**PDZ and LIM domain protein 4 (Pdlim4) in Mus musculus [P70271]**

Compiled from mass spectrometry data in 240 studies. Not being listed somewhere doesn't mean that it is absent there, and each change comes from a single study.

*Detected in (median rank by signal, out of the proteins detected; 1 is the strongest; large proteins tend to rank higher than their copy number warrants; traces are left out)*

  tail tendon	#110 of 2300 (1 study)
  large intestine	#660 of 7300 (1 study)
  aorta	#540 of 2800 (6 studies, 360 to 810)
  stomach	#1000 of 7700 (3 studies, 910 to 1400)
  astrocytes	#1000 of 6800 (2 studies, 610 to 1500)
  intestinal crypts	#800 of 4100 (1 study)
  C2C12 myotubes	#800 of 3700 (4 studies, 370 to 1000)
  C2C12 cells	#1100 of 6100 (2 studies, 640 to 1600)
  cortico-hippocampal neurons	#910 of 3800 (1 study)
  induced regulatory T cells	#920 of 3800 (1 study)
  sciatic nerve	#1200 of 6400 (5 studies, 850 to 1900)
  cecum	#1100 of 4200 (1 study)
  paw skin	#1400 of 6900 (2 studies, 1100 to 1600)
  aortic root	#820 of 2400 (1 study)
  cultured microglia	#1400 of 7000 (1 study)
  right atrium	#1300 of 5500 (2 studies, 1200 to 1300)
  colon (Mus musculus with Citrobacter rodentium)	#1200 of 4700 (1 study)
  mIMCD-3 cells	#1300 of 5100 (2 studies)
  aortic arch	#810 of 1900 (2 studies, 690 to 920)
  ovary	#1600 of 6900 (2 studies, 970 to 2200)
  lung fibroblasts	#1600 of 7100 (1 study)
  muscle stem cells	#1500 of 5900 (2 studies, 310 to 2700)
  anterior presomitic mesoderm	#1700 of 7500 (1 study)
  splenic red pulp macrophages	#1600 of 6400 (1 study)
  thoracic aorta	#1800 of 7900 (1 study)
  left atrium	#1500 of 5300 (2 studies, 1400 to 1600)
  bEnd.3 cells	#1500 of 5300 (2 studies, 1400 to 1600)
  muscle satellite cells	#1100 of 2700 (1 study)
  somites	#1800 of 7500 (1 study)
  E0771 cells	#1700 of 6000 (1 study)
  peripheral nerve	#1200 of 2900 (1 study)
  posterior presomitic mesoderm	#1900 of 7400 (1 study)
  intestine	#2000 of 7800 (2 studies, 1800 to 2100)
  superior mesenteric artery	#1100 of 2400 (1 study)
  prostate	#1300 of 3100 (2 studies, 1200 to 1400)
  dorsal root ganglion	#2200 of 8800 (2 studies, 1500 to 2900)
  small intestine	#1700 of 5200 (1 study)
  colon	#1400 of 3300 (12 studies, middle half 960 to 1700)
  forepaw	#1500 of 3500 (1 study)
  microglia	#1900 of 6000 (9 studies, middle half 1700 to 2400)
  distal colon	#2000 of 6000 (1 study)
  spleen	#2300 of 7500 (9 studies, middle half 2000 to 2500)
  cecal submucosal edema	#1200 of 2100 (1 study)
  skeletal muscle	#1900 of 5100 (4 studies, 1400 to 5500)
  embryo head	#2300 of 7400 (1 study)
  heart	#1800 of 4400 (21 studies, middle half 1300 to 2300)
  hippocampal neurons	#2300 of 7300 (2 studies, 1600 to 3100)
  proximal colon	#2100 of 5900 (1 study)
  cerebrospinal fluid	#1500 of 2800 (1 study)
  preosteoclasts	#2100 of 5600 (1 study)
  bone marrow-derived macrophages	#2300 of 6200 (7 studies, 1200 to 3800)
  right ventricle	#2000 of 4900 (3 studies, 1900 to 2100)
  sublingual gland	#1800 of 3900 (1 study)
  peritoneal macrophages	#2500 of 6800 (1 study)
  retina	#2300 of 5300 (4 studies, 1300 to 4400)
  calvarial osteoblasts	#2200 of 4800 (1 study)
  cortical cultures	#2100 of 4200 (1 study)
  skin	#1700 of 2700 (3 studies, 1300 to 2700)
  glomeruli	#3300 of 9700 (1 study)
  thymus	#3000 of 7900 (2 studies, 1900 to 4000)
  left ventricle	#2300 of 4900 (4 studies, 1900 to 2400)
  GT1-7 cells	#2200 of 4200 (1 study)
  pericytes	#2400 of 5000 (1 study)
  gonadal adipose tissue	#2700 of 6400 (1 study)
  cortical astrocytes	#2800 of 6500 (1 study)
  glomerulus	#2700 of 6200 (2 studies, 2200 to 3300)
  naive CD4+ T cells	#2200 of 3800 (3 studies, 2100 to 2400)
  J774A.1 cells	#2700 of 5900 (1 study)
  tendon	#2200 of 3600 (1 study)
  diaphragm	#2800 of 6100 (1 study)
  embryonic fibroblasts	#2900 of 6400 (13 studies, middle half 2700 to 3700)
  CD4+ T cells	#3100 of 7100 (4 studies, 2000 to 4800)
  neural progenitor cells	#2500 of 4600 (2 studies, 1400 to 3600)
  head	#2900 of 5800 (1 study)
  submandibular gland	#2300 of 3900 (1 study)
  subcutaneous white adipose tissue	#3000 of 6100 (3 studies, 2500 to 3000)
  cortical cultures (Mus musculus with Human alphaherpesvirus 1)	#2500 of 4100 (1 study)
  primary myoblasts	#2700 of 5000 (2 studies, 2500 to 2900)
  neocortex	#2800 of 5100 (1 study)
  gonadal white adipocytes	#3400 of 7600 (1 study)
  brain endothelial cells	#3300 of 7200 (1 study)
  midbrain	#2800 of 5100 (1 study)
  gastric epithelial cells	#2600 of 4400 (1 study)
  muscle-tendon junction	#2300 of 3400 (1 study)
  heart left ventricle	#2600 of 4200 (1 study)
  epididymal white adipose tissue	#3300 of 6700 (2 studies, 3200 to 3500)
  back skin	#2400 of 3600 (1 study)
  mammary xenograft tumor (Homo sapiens with Mus musculus)	#3700 of 8100 (1 study)
  cerebral cortex	#3400 of 6800 (3 studies, 3100 to 3600)
  ileum	#3200 of 6100 (1 study)
  visceral adipose tissue	#3300 of 6300 (2 studies, 1600 to 4900)
  cerebellum	#3400 of 6900 (3 studies, 3200 to 3600)
  peritoneal mast cells	#2900 of 4700 (1 study)
  forebrain	#3700 of 7600 (1 study)
  testis	#4100 of 8900 (2 studies, 3700 to 4400)
  quadriceps muscle	#2900 of 4700 (2 studies, 2600 to 3300)
  lung	#3500 of 6600 (11 studies, middle half 2800 to 4000)
  CD8+ T cells	#3700 of 7400 (2 studies, 3500 to 4000)
  neuroblastoma tumor	#4000 of 8200 (2 studies, 2300 to 5600)
  subcutaneous adipose tissue	#3500 of 6200 (2 studies, 1500 to 5400)
  BV-2 cells	#4000 of 8100 (1 study)
  kidney glomerulus	#4200 of 8800 (1 study)
  hippocampus	#3800 of 6800 (9 studies, middle half 2800 to 4200)
  prefrontal cortex	#3600 of 6200 (1 study)
  brain	#4000 of 7500 (12 studies, middle half 3600 to 4700)
  peritoneal exudate cells	#3200 of 4700 (1 study)
  embryo	#3500 of 5700 (1 study)
  bone marrow	#3700 of 6200 (1 study)
  kidney	#3800 of 6400 (6 studies, 1600 to 5500)
  fibroblasts	#4300 of 7900 (1 study)
  dentate gyrus	#3300 of 4700 (1 study)
  immortalized macrophages	#3400 of 4900 (1 study)
  spinal cord macrophages	#4500 of 8400 (1 study)
  adipose tissue	#4000 of 6500 (1 study)
  N9 microglia	#4100 of 6300 (1 study)
  liver	#4500 of 7200 (6 studies, 3500 to 6200)
  spinal cord stem cell cultures	#4600 of 7700 (1 study)
  cortical neurons	#4200 of 6200 (2 studies, 3600 to 4800)
  hypothalamus	#4400 of 6700 (4 studies, 3800 to 4600)
  cortex	#4500 of 6700 (1 study)
  thalamus	#5300 of 8800 (1 study)
  ML-1 cells	#4700 of 7000 (1 study)
  hippocampal graft (Homo sapiens with Mus musculus)	#5000 of 7600 (1 study)
  brown adipose tissue	#5500 of 7900 (1 study)

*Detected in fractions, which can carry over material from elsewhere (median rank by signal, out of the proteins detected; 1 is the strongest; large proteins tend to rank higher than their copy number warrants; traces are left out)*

  kidney, nuclear extract	#910 of 7200 (1 study)
  lung, nuclear extract	#1000 of 7400 (1 study)
  astrocytes, culture medium	#780 of 3400 (1 study)
  C2C12 cells, cytoplasm	#1100 of 6900 (1 study)

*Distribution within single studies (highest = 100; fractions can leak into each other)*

  right atrium 100, left atrium 70, right ventricle 32, left ventricle 24
  cultured microglia 100, microglia 70, BV-2 cells 14
  large intestine 100, heart 99, stomach 67, small intestine 28, down to kidney 9
  fractions of neural stem cells: whole 100, cytosol 81, nucleus 23

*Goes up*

  mTOR inhibitor (5 days) vs normal E4.5, in single pre-implantation mouse embryos: 2.4-fold (n=4)
  FOXO inhibitor vs none, both under mTOR inhibitor for 5 days, in single pre-implantation mouse embryos: 2.2-fold (n=4)
  CPT1 inhibitor vs none, both under mTOR inhibitor for 5 days, in single pre-implantation mouse embryos: 2.4-fold (n=4)
  FOXO inhibitor vs none, both with L-carnitine under mTOR inhibitor for 2 days, in single pre-implantation mouse embryos: 2.1-fold (n=4)
  FOXO inhibitor vs none, both with L-carnitine under mTOR inhibitor for 5 days, in single pre-implantation mouse embryos: 6.2-fold (n=5)
  Foxk1 knockout vs wild type, CD3/CD28 stimulation for 24 h, in CD8+ T cells from wild-type mice: 2.5-fold (n=4)
  DSS-induced colitis vs healthy control, in colon of adult C57BL/6 mice: 1.5-fold (n=2)
  medium from Atg7 knockout adipocytes vs medium from wild type adipocytes, both on high-fat diet, in medium conditioned for 24 h by gonadal white adipose tissue adipocytes from high-fat-diet-fed mice: 2.9-fold (n=4)
  Barth syndrome model vs wild type, both given solvent, in heart tissue of mice: 3-fold (n=3)
  AAV wild-type Rbm20 vs PBS, in wild-type mice, in hearts of mice: 1.6-fold (n=4)
  pilocarpine-induced status epilepticus vs mock treatment, both 24 h after, diazepam given to both, in hippocampus of adult male C57BL/6N mice: 1.4-fold (n=4)
  liver-specific Uox knockout vs control, in kidney of mice with hepatocyte-specific Uox deletion and control mice: 2-fold (n=6)
  CDAHFD vs regular chow, in liver of mice: 2-fold (n=6)
  CCl4 vs olive oil control, in liver of male C57BL/6 mice: 1.3-fold (n=3)
  rd10 (vehicle-treated) vs normal C57BL/6J, in neural retina of mice at postnatal day 18: 1.5-fold (n=4)
  cerulein-induced acute pancreatitis vs sham, in pancreas of mice: 1.6-fold (n=6)
  14-week-old vs 4-week-old females, in sciatic nerve of C57BL/6J mice: 1.9-fold (n=3)
  4 weeks vs 1 week of age, in spleen of C57BL/6J mice: 2-fold (n=10)

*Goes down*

  high-fat diet vs normal chow diet, in aorta arch of adult male Ldlr-/- mice: 2.3-fold (n=5)
  angiotensin II infusion vs saline, in aorta segments of adult male Apoe-/- mice: 2.3-fold (n=48)
  angiotensin II infusion vs saline, in aorta segments of adult male Ldlr-/- mice: 2-fold (n=48)
  high-fat diet vs regular chow diet, 6 months, in aorta of Ldlr-deficient mice: 1.7-fold (n=4)
  smooth muscle Srf knockout vs Cre-negative control, in whole aorta of Srf-floxed mice treated with tamoxifen: 2.5-fold (n=6)
  LmnaG609G/G609G progeria (Mmp13+/+) vs wild type, in aortic arch of 10-week-old mice (formalin-fixed, paraffin-embedded): 1.9-fold (n=5)
  L-carnitine vs none, both under mTOR inhibitor for 2 days, in single pre-implantation mouse embryos: 2.6-fold (n=5)
  L-carnitine vs none, both under mTOR inhibitor for 5 days, in single pre-implantation mouse embryos: 5.5-fold (n=4)
  methyl beta-cyclodextrin (24 h) vs vehicle, in membrane fraction of bone marrow cells from INR leukemic mice cultured ex vivo: 1.5-fold (n=3)
  LPS plus dexamethasone vs LPS alone (24 h), in bone marrow-derived macrophages differentiated in vitro with M-CSF from C57BL/6J mice: 1.6-fold (n=4)
  CD3/CD28 stimulation for 48 h vs not stimulated, Foxk1 knockout, in CD8+ T cells from wild-type mice: 13-fold (n=4)
  oxaliplatin (25 uM, 48 h) vs vehicle, in cultured dorsal root ganglion explants of adult wild-type mice: 1.5-fold (n=4)
  CYLD-deficient vs wild-type, day 4 of reprogramming, in mouse embryonic fibroblasts and early iPSC colonies during reprogramming with Yamanaka factors: 1.6-fold (n=3)
  Clpp knockout vs control, both with non-targeting siRNA, in immortalized mouse embryonic fibroblasts: 1.6-fold (n=3)
  Clpp knockout plus Lonp1 knockdown vs control, in immortalized mouse embryonic fibroblasts: 1.7-fold (n=3)
  48 h vs 0 h, in mouse embryonic stem cell-derived gastruloids: quantified only in 0 h (n=3)
  72 h vs 0 h, in mouse embryonic stem cell-derived gastruloids: quantified only in 0 h (n=3)
  cardiac-specific Cox10 knockout vs wild type, in heart of young mice: 2.3-fold (n=5)
  hypoxia (10% O2) 48 h vs normoxia, in mouse HL-1 cardiomyocyte cells: 1.6-fold (n=3)
  Kras G12D induction (doxycycline 24 h) vs uninduced, in RNA-crosslinked protein interface fraction (OOPS) of mouse iKras pancreatic ductal adenocarcinoma cells: 2.9-fold (n=6)
  Kras G12D induction (doxycycline 24 h) vs uninduced, in organic phase (non-RNA-bound) protein fraction (OOPS) of mouse iKras pancreatic ductal adenocarcinoma cells: 1.9-fold (n=8)
  LPS (6 h) vs untreated, in MARCKS knockout cells, in immortalized mouse macrophages with CRISPR MARCKS knockout: 1.7-fold (n=3)
  wild-type Citrobacter rodentium infection vs uninfected, in intestinal epithelial cells isolated from the colon of mice: 1.8-fold (n=2)
  4 weeks vs 1 week of age, in kidney of C57BL/6J mice: 2.1-fold (n=10)
  polypharmacy vs control, old females, in left ventricle of old female C57BL/6JArc mice: 1.6-fold (n=5)
  APP NL-G-F knock-in vs wild type, 6 months old, in CD11b-positive microglia isolated from cerebrum of mice: 1.6-fold (n=3)
  APP NL-G-F knock-in vs wild type, 12 months old, in CD11b-positive microglia isolated from cerebrum of mice: 3-fold (n=3)
  old vs young, in FACS-sorted muscle stem cells (satellite cells) from hindlimb muscle of mice: 2-fold (n=8)
  geriatric vs young, in FACS-sorted muscle stem cells (satellite cells) from hindlimb muscle of mice: 2.8-fold (n=5)
  activated (CD11a-positive) vs control (CD11a-negative) CD4+ T cells, in P2rx7 knockout mice, in flow-sorted splenic CD4+ T cells from Plasmodium chabaudi-infected mice at day 6 of infection: quantified only in P2rx7-/- control (n=3)
  cold (5 °C) vs thermoneutral (30 °C), 3 weeks, in subcutaneous white adipose tissue of male C57BL/6J mice: 1.7-fold (n=5)

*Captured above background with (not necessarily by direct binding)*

  astrocyte TurboID pull-down vs tdTomato control pull-down, both PBS-injected, in streptavidin pull-downs of biotinylated proteins from cortex of adult mice with astrocyte-specific AAV expression: 12-fold (n=3)
  astrocyte TurboID pull-down vs tdTomato control pull-down, both LPS-injected, in streptavidin pull-downs of biotinylated proteins from cortex of adult mice with astrocyte-specific AAV expression: 9.9-fold (n=3)
  anti-GR pull-down vs IgG pull-down, in wild-type cells, in anti-GR ChIP pull-downs from mouse embryonic fibroblasts: quantified only in wild-type GR (n=3)
  HDAC1-FLAG pull-down vs control pull-down, in anti-FLAG pull-downs from mouse embryonic fibroblasts: 3.5-fold (n=4)

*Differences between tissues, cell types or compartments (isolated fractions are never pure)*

  kidney vs liver, ZT4, in Mus musculus nuclear extract: 3.3-fold higher (n=3)
  kidney vs liver, ZT7, in Mus musculus nuclear extract: 5.6-fold higher (n=3)
  left atrium vs left ventricle, in heart tissue of mice: 2.9-fold higher (n=3)
  liver vs brain, in Mus musculus: 1.4-fold lower (n=2)
  lung vs liver, ZT7, in Mus musculus nuclear extract: 2.6-fold higher (n=3)
  lung vs liver, ZT10, in Mus musculus nuclear extract: 2.5-fold higher (n=3)
  nucleus vs whole cell input, in mouse neural stem cells: 4-fold lower (n=4)
  nucleus vs cytosol, in mouse neural stem cells: 3.2-fold lower (n=4)
  right atrium vs right ventricle, in heart tissue of mice: 3.1-fold higher (n=3)

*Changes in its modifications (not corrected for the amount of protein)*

  S107 phosphorylation (P70271): human ULK1 re-expression vs vector control, both starved in HBSS, in ULK1/ULK2 double knockout mouse embryonic fibroblasts: 2.1-fold lower (n=5)
  S11 phosphorylation (P70271): human ULK1 re-expression vs vector control, both starved in HBSS, in ULK1/ULK2 double knockout mouse embryonic fibroblasts: 2.4-fold lower (n=5)
  S111 phosphorylation (P70271): human ULK1 re-expression vs vector control, both starved in HBSS, in ULK1/ULK2 double knockout mouse embryonic fibroblasts: 2.8-fold lower (n=5)
  S111 phosphorylation (P70271): 32 °C vs 37 °C, both in 350 mOsm/l medium, in quiescent primary lung fibroblasts from mice, grown to confluence in culture: 1.4-fold higher (n=2)
  S119 phosphorylation (P70271): 4OHT induction of cRAF-ErT2 (2 h) vs non-induced, both with DMSO, in Erk1-knockout, Erk2-null mouse embryonic stem cells expressing analogue-sensitive Erk2 Q103A and inducible cRAF-ErT2: 1.6-fold higher (n=3)
  S124 phosphorylation (P70271): 32 °C vs 37 °C, both in 350 mOsm/l medium, in quiescent primary lung fibroblasts from mice, grown to confluence in culture: 1.5-fold higher (n=2)
  S134 phosphorylation (P70271): HBSS starvation (1 h) vs fed DMEM, in ULK1-re-expressing cells, in ULK1/ULK2 double knockout mouse embryonic fibroblasts: 3.5-fold lower (n=5)
  S134 phosphorylation (P70271): 32 °C vs 37 °C, both in 350 mOsm/l medium, in quiescent primary lung fibroblasts from mice, grown to confluence in culture: 1.4-fold higher (n=2)
  S165 phosphorylation (P70271): human ULK1 re-expression vs vector control, both starved in HBSS, in ULK1/ULK2 double knockout mouse embryonic fibroblasts: 2.2-fold lower (n=5)
  S229 phosphorylation (P70271): HBSS starvation (1 h) vs fed DMEM, in ULK1-re-expressing cells, in ULK1/ULK2 double knockout mouse embryonic fibroblasts: 13-fold lower (n=5)